# Danio rerio cdk9, Cyclin-dependent kinase 9

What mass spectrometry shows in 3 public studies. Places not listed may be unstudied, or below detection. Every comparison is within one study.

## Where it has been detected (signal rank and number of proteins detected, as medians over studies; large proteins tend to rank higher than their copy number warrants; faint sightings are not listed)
PAC2 cells | no. 3300 of 6400 (1 study)
larval trunk | no. 3400 of 5700 (1 study)
larva | no. 3500 of 6000 (1 study)